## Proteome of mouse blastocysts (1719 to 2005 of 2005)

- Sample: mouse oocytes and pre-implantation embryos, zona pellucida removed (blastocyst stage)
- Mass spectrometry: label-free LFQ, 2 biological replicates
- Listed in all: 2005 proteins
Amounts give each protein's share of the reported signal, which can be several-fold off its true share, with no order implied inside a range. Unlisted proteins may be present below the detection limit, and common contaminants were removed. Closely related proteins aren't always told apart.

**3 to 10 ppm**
- ATP-binding cassette sub-family F member 3 (Abcf3)
- Acyl-CoA dehydrogenase family member 10 (Acad10)
- Protein argonaute-2 (Ago2)
- AH receptor-interacting protein (Aip)
- A-kinase anchor protein 4 (Akap4)
- A-kinase anchor protein 8 (Akap8)
- Ankyrin repeat domain-containing protein 17 (Ankrd17)
- Annexin A11 (Anxa11)
- Annexin A3 (Anxa3)
- Annexin A5 (Anxa5)
- AP-1 complex subunit mu-1 (Ap1m1)
- Actin-related protein 2/3 complex subunit 1A (Arpc1a)
- Ubiquitin-like modifier-activating enzyme ATG7 (Atg7)
- Atlastin-1 (Atl1)
- Atlastin-3 (Atl3)
- Endoplasmic reticulum transmembrane helix translocase (Atp13a1)
- ATP synthase peripheral stalk subunit F6, mitochondrial (Atp5pf)
- Bromodomain adjacent to zinc finger domain protein 2A (Baz2a)
- Bromodomain-containing protein 4 (Brd4/Brd3)
- BRI3-binding protein (Bri3bp)
- Protein BUD31 homolog (Bud31)
- Calpain small subunit 1 (Capns1)
- Cell division cycle and apoptosis regulator protein 1 (Ccar1)
- Coiled-coil domain-containing protein 124 (Ccdc124)
- Parafibromin (Cdc73)
- Coiled-coil-helix-coiled-coil-helix domain-containing protein 5 (Chchd5)
- CCR4-NOT transcription complex subunit 10 (Cnot10)
- COMM domain-containing protein 3 (Commd3)
- COP9 signalosome complex subunit 7b (Cops7b)
- Ubiquinone biosynthesis protein COQ9, mitochondrial (Coq9)
- Heme A synthase COX15 (Cox15)
- Cleavage and polyadenylation specificity factor subunit 2 (Cpsf2)
- Casein kinase I isoform alpha (Csnk1a1)
- Beta-catenin-like protein 1 (Ctnnbl1)
- Pre-mRNA-splicing factor CWC22 homolog (Cwc22)
- Small ribosomal subunit protein mS29 (Dap3)
- DDB1- and CUL4-associated factor 1 (Dcaf1)
- Dynactin subunit 1 (Dctn1)
- Probable ATP-dependent RNA helicase DDX20 (Ddx20)
- ATP-dependent RNA helicase DDX54 (Ddx54)
- ATP-dependent RNA helicase DHX30 (Dhx30)
- Disks large-associated protein 4 (Dlgap4)
- Disks large-associated protein 5 (Dlgap5)
- DnaJ homolog subfamily C member 17 (Dnajc17)
- Zinc finger protein ubi-d4 (Dpf2)
- Desmoglein-2 (Dsg2)
- 3-beta-hydroxysteroid-Delta(8),Delta(7)-isomerase (Ebp)
- Eukaryotic translation initiation factor 2D (Eif2d)
- Elongator complex protein 1 (Elp1)
- ER membrane protein complex subunit 6 (Emc6)
- Band 4.1-like protein 5 (Epb41l5)
- Epidermal growth factor receptor substrate 15-like 1 (Eps15l1)
- Epithelial splicing regulatory protein 2 (Esrp2)
- Exosome complex component CSL4 (Exosc1)
- Exosome complex component MTR3 (Exosc6)
- FAS-associated death domain protein (Fadd)
- Protein FAM234A (Fam234a)
- Protein FAM98A (Fam98a)
- Ferredoxin-2, mitochondrial (Fdx2)
- Peptidyl-prolyl cis-trans isomerase FKBP11 (Fkbp11)
- Filamin-A (Flna)
- Fragile X messenger ribonucleoprotein 1 (Fmr1)
- Ferritin light chain 1 (Ftl1)
- Cyclin-G-associated kinase (Gak)
- Glutaryl-CoA dehydrogenase, mitochondrial (Gcdh)
- Ganglioside-induced differentiation-associated protein 2 (Gdap2)
- Glycerophosphodiester phosphodiesterase 1 (Gde1)
- GRB10-interacting GYF protein 2 (Gigyf2)
- Alpha-galactosidase A (Gla)
- Golgi apparatus protein 1 (Glg1)
- Glycosylated lysosomal membrane protein (Glmp)
- G-rich sequence factor 1 (Grsf1)
- General transcription factor IIE subunit 1 (Gtf2e1)
- General transcription factor IIF subunit 2 (Gtf2f2)
- Protein deacetylase HDAC6 (Hdac6)
- 3-hydroxyisobutyryl-CoA hydrolase, mitochondrial (Hibch)
- High mobility group protein HMGI-C (Hmga2)
- Heme oxygenase 2 (Hmox2)
- Heterogeneous nuclear ribonucleoprotein H2 (Hnrnph2)
- (3R)-3-hydroxyacyl-CoA dehydrogenase (Hsd17b8)
- Heat shock 70 kDa protein 4L (Hspa4l)
- Heat shock protein beta-1 (Hspb1)
- Lysine-specific demethylase 3B (Kdm3b)
- Kinesin-like protein KIF20A (Kif20a)
- Endoribonuclease LACTB2 (Lactb2)
- Laminin subunit beta-1 (Lamb1)
- La-related protein 1 (Larp1)
- La-related protein 4B (Larp4b)
- La-related protein 7 (Larp7)
- Low density lipoprotein receptor adapter protein 1 (Ldlrap1)
- Galectin-related protein (Lgalsl)
- Protein lin-7 homolog C (Lin7c)
- Lysophospholipid acyltransferase 5 (Lpcat3)
- Ensconsin (Map7)
- Methyl-CpG-binding domain protein 3 (Mbd3)
- Mini-chromosome maintenance complex-binding protein (Mcmbp)
- MAPK regulated corepressor interacting protein 2 (Mcrip2)
- Magnesium-dependent phosphatase 1 (Mdp1)
- Methionine aminopeptidase 1 (Metap1)
- Melanoma inhibitory activity protein 2 (Mia2)
- Large ribosomal subunit protein uL14m (Mrpl14)
- Large ribosomal subunit protein bL21m (Mrpl21)
- Large ribosomal subunit protein mL37 (Mrpl37)
- Large ribosomal subunit protein mL39 (Mrpl39)
- Large ribosomal subunit protein mL44 (Mrpl44)
- Large ribosomal subunit protein mL46 (Mrpl46)
- Large ribosomal subunit protein mL49 (Mrpl49)
- Small ribosomal subunit protein mS27 (Mrps27)
- Small ribosomal subunit protein mS34 (Mrps34)
- Small ribosomal subunit protein uS9m (Mrps9)
- Metastasis-associated protein MTA2 (Mta2)
- Mitochondrial fission regulator 2 (Mtfr2)
- Unconventional myosin-Ie (Myo1e/Myo1f)
- Unconventional myosin-VI (Myo6)
- N-alpha-acetyltransferase 40 (Naa40)
- Nck-associated protein 1 (Nckap1)
- Nucleoporin NDC1 (Ndc1)
- NADH dehydrogenase [ubiquinone] 1 beta subcomplex subunit 4 (Ndufb4)
- NACHT, LRR and PYD domains-containing protein 4C (Nlrp4c)
- Nucleolar complex protein 2 homolog (Noc2l)
- Nucleolar protein 16 (Nop16)
- Sterol-4-alpha-carboxylate 3-dehydrogenase, decarboxylating (Nsdhl)
- FMR1-interacting protein NUFIP2 (Nufip2)
- Nucleoporin Nup43 (Nup43)
- Outer dense fiber protein 1 (Odf1)
- Phosphoacetylglucosamine mutase (Pgm3)
- GPI-anchor transamidase (Pigk)
- Phosphatidylinositol 5-phosphate 4-kinase type-2 gamma (Pip4k2c)
- Phosphomevalonate kinase (Pmvk)
- Polymerase delta-interacting protein 2 (Poldip2)
- DNA-directed RNA polymerase I subunit RPA12 (Polr1h)
- DNA-directed RNA polymerase III subunit RPC3 (Polr3c)
- Peptidyl-prolyl cis-trans isomerase F, mitochondrial (Ppif)
- Serine/threonine-protein phosphatase 2A catalytic subunit beta isoform (Ppp2cb)
- Serine/threonine-protein phosphatase 4 regulatory subunit 3A (Ppp4r3a)
- Serine/threonine-protein phosphatase 4 regulatory subunit 3B (Ppp4r3b)
- DNA primase small subunit (Prim1)
- 5'-AMP-activated protein kinase catalytic subunit alpha-1 (Prkaa1)
- U4/U6 small nuclear ribonucleoprotein Prp4 (Prpf4)
- Polypyrimidine tract-binding protein 2 (Ptbp2)
- Tyrosine-protein phosphatase non-receptor type 11 (Ptpn11)
- PX domain-containing protein kinase-like protein (Pxk)
- Apoptosis-associated speck-like protein containing a CARD (Pycard)
- Transcriptional regulator QRICH1 (Qrich1)
- Ras-related protein Rab-22A (Rab22a)
- Ras-related protein Rab-4B (Rab4b)
- Geranylgeranyl transferase type-2 subunit alpha (Rabggta)
- Rap1 GTPase-GDP dissociation stimulator 1 (Rap1gds1)
- Ras-related protein Rap-2b (Rap2b/Rap2c/Rap2a)
- RNA-binding protein 26 (Rbm26)
- RNA-binding protein 28 (Rbm28)
- Recombining binding protein suppressor of hairless (Rbpj)
- Replication factor C subunit 1 (Rfc1)
- Replication factor C subunit 5 (Rfc5)
- E3 ubiquitin-protein ligase BRE1A (Rnf20)
- E3 ubiquitin-protein ligase RNF213 (Rnf213)
- Ribonuclease P protein subunit p40 (Rpp40)
- Regulation of nuclear pre-mRNA domain-containing protein 1A (Rprd1a)
- RRP12-like protein (Rrp12)
- Protein SAAL1 (Saal1)
- Scaffold attachment factor B2 (Safb2)
- Deoxynucleoside triphosphate triphosphohydrolase SAMHD1 (Samhd1)
- U4/U6.U5 tri-snRNP-associated protein 1 (Sart1)
- Protein strawberry notch homolog 1 (Sbno1)
- Protein transport protein Sec23B (Sec23b)
- Splicing factor 3A subunit 2 (Sf3a2)
- SH3 domain-binding protein 1 (Sh3bp1)
- Excitatory amino acid transporter 3 (Slc1a1)
- Electrogenic aspartate/glutamate antiporter SLC25A13, mitochondrial (Slc25a13)
- Structural maintenance of chromosomes flexible hinge domain-containing protein 1 (Smchd1)
- Sphingomyelin phosphodiesterase 4 (Smpd4)
- Sorting nexin-27 (Snx27)
- Sorting nexin-4 (Snx4)
- Mitochondrial inner membrane m-AAA protease component paraplegin (Spg7)
- Kunitz-type protease inhibitor 1 (Spint1)
- 28S rRNA (uridine-N(3))-methyltransferase (Spout1)
- Signal recognition particle subunit SRP54 (Srp54)
- Serine/arginine-rich splicing factor 10 (Srsf10)
- RNA polymerase II subunit A C-terminal domain phosphatase SSU72 (Ssu72)
- Testis-expressed protein 10 (Tex10)
- THO complex subunit 6 homolog (Thoc6)
- Thyroid hormone receptor-associated protein 3 (Thrap3)
- Thymidine kinase, cytosolic (Tk1)
- Mitochondrial import receptor subunit TOM6 homolog (Tomm6)
- Torsin-1B (Tor1b)
- Transcription intermediary factor 1-alpha (Trim24)
- E3 ubiquitin-protein ligase TRIM33 (Trim33)
- tRNA (guanine(10)-N(2))-methyltransferase TRMT11 (Trmt11)
- tRNA (guanine(27)-N(2))-dimethyltransferase (Trmt1l)
- tRNA (adenine(58)-N(1))-methyltransferase non-catalytic subunit TRM6 (Trmt6)
- Ubiquitin-conjugating enzyme E2 C (Ube2c)
- (E3-independent) E2 ubiquitin-conjugating enzyme UBE2O (Ube2o)
- Ubiquitin-protein ligase E3C (Ube3c)
- Ubiquitin carboxyl-terminal hydrolase 46 (Usp46)
- Small subunit processome component 20 homolog (Utp20)
- Protein virilizer homolog (Virma)
- WW domain-binding protein 11 (Wbp11)
- WD repeat-containing protein 74 (Wdr74)
- Pre-mRNA-splicing factor SYF1 (Xab2)
- Xaa-Pro aminopeptidase 3 (Xpnpep3)
- Exportin-T (Xpot)
- DNA repair protein XRCC1 (Xrcc1)
- Tyrosine--tRNA ligase, mitochondrial (Yars2)
- Threonylcarbamoyl-AMP synthase (Yrdc)
- Zinc finger protein ZFP2 (Zfp2/Znf182)
- Outer kinetochore KNL1 complex subunit ZWINT (Zwint)

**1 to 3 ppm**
- Fatty acid CoA ligase Acsl3 (Acsl3)
- Acid ceramidase (Asah1)
- BEN domain-containing protein 3 (Bend3)
- Integrator complex assembly factor BRAT1 (Brat1)
- BSD domain-containing protein 1 (Bsdc1)
- Cytoskeleton-associated protein 2 (Ckap2)
- Cleavage stimulation factor subunit 1 (Cstf1)
- Cathepsin B (Ctsb)
- Lanosterol 14-alpha demethylase (Cyp51a1)
- N(G),N(G)-dimethylarginine dimethylaminohydrolase 1 (Ddah1)
- Probable ATP-dependent RNA helicase DDX49 (Ddx49)
- ATP-dependent DNA/RNA helicase DHX36 (Dhx36)
- E1A-binding protein p400 (Ep400)
- Fanconi anemia group I protein homolog (Fanci)
- F-box only protein 22 (Fbxo22)
- FAD synthase (Flad1)
- Protein farnesyltransferase/geranylgeranyltransferase type-1 subunit alpha (Fnta)
- Guanine nucleotide-binding protein subunit alpha-13 (Gna13)
- Haloacid dehalogenase-like hydrolase domain-containing 5 (Hdhd5)
- Integrator complex subunit 1 (Ints1)
- Integrator complex subunit 14 (Ints14)
- Integrator complex subunit 9 (Ints9)
- Histone acetyltransferase KAT7 (Kat7)
- Lysine-specific demethylase 5B (Kdm5b)
- Keratin, type II cytoskeletal 7 (Krt7)
- Legumain (Lgmn)
- Lipopolysaccharide-responsive and beige-like anchor protein (Lrba)
- Protein LZIC (Lzic)
- Dual specificity mitogen-activated protein kinase kinase 3 (Map2k3)
- tRNA (guanine-N(7)-)-methyltransferase (Mettl1)
- CDK-activating kinase assembly factor MAT1 (Mnat1)
- Large ribosomal subunit protein uL1m (Mrpl1)
- Diphosphomevalonate decarboxylase (Mvd)
- Nipped-B-like protein (Nipbl)
- Non-structural maintenance of chromosomes element 3 homolog (Nsmce3)
- 28S rRNA (cytosine-C(5))-methyltransferase (Nsun5)
- Nuclear valosin-containing protein-like (Nvl)
- Pericentrin (Pcnt)
- Xaa-Pro dipeptidase (Pepd)
- GPI inositol-deacylase (Pgap1)
- Putative phospholipase B-like 2 (Plbd2)
- 1-phosphatidylinositol 4,5-bisphosphate phosphodiesterase beta-3 (Plcb3)
- DNA polymerase alpha catalytic subunit (Pola1)
- DNA polymerase alpha subunit B (Pola2)
- Helicase ARIP4 (Rad54l2)
- Ribonuclease inhibitor (Rnh1)
- Ribose-5-phosphate isomerase (Rpia)
- Ribonuclease P protein subunit p38 (Rpp38)
- Serine--tRNA ligase, mitochondrial (Sars2)
- Succinate dehydrogenase cytochrome b560 subunit, mitochondrial (Sdhc)
- Protein transport protein Sec16A (Sec16a)
- Protein transport protein Sec24A (Sec24a)
- Electrogenic aspartate/glutamate antiporter SLC25A12, mitochondrial (Slc25a12)
- Sodium/myo-inositol cotransporter 2 (Slc5a11)
- SWI/SNF-related matrix-associated actin-dependent regulator of chromatin subfamily D member 2 (Smarcd2)
- U2 small nuclear ribonucleoprotein B'' (Snrpb2)
- Methylcytosine dioxygenase TET2 (Tet2)
- Target of Myb1 membrane trafficking protein (Tom1)
- Nucleolar pre-ribosomal-associated protein 1 (Urb1)
- Ubiquitin carboxyl-terminal hydrolase 19 (Usp19)
- Protein VAC14 homolog (Vac14)
- Actin nucleation-promoting factor WASL (Wasl)
- Zinc finger RNA-binding protein (Zfr)

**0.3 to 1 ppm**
- Protein ELYS (Ahctf1)
- Codanin-1 (Cdan1)
- CDK5 regulatory subunit-associated protein 3 (Cdk5rap3)
- Dual specificity protein kinase CLK3 (Clk3)
- Protein ecdysoneless homolog (Ecd)
- Interferon-stimulated 20 kDa exonuclease-like 2 (Isg20l2)
- E3 ubiquitin-protein transferase MAEA (Maea)
- Choline-phosphate cytidylyltransferase A (Pcyt1a/Pcyt1b)
- E3 SUMO-protein ligase PIAS4 (Pias4)
- Protein PML (Pml)
- Pseudouridylate synthase 1 homolog (Pus1)
- NAD(P)H oxidoreductase RTN4IP1, mitochondrial (Rtn4ip1)
- Double-stranded RNA-binding protein Staufen homolog 1 (Stau1)
- THO complex subunit 5 homolog (Thoc5)
- Torsin-1A (Tor1a)
- Vacuolar protein sorting-associated protein 18 homolog (Vps18)

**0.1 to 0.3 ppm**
- HEAT repeat-containing protein 5A (Heatr5a)
- GDP-fucose protein O-fucosyltransferase 2 (Pofut2)